## Xenopus tropicalis LOC101735205, Uncharacterized protein LOC101735205

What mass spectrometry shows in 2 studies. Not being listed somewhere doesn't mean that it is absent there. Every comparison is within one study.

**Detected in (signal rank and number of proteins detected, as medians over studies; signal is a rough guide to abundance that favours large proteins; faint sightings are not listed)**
back skin — no. 7 of 2100 (1 study)
toe tip with claw — no. 94 of 2100 (1 study)
toe tip — no. 100 of 2300 (1 study)
stratum corneum — no. 40 of 290 (1 study)

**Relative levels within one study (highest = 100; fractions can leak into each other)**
back skin 100, toe tip with claw 9, toe tip 5

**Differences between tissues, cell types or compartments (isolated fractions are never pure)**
clawless outer toe tips vs back skin — Xenopus tropicalis — 19× lower (n=3)
clawed inner toe tips vs back skin — Xenopus tropicalis — 19× lower (n=3)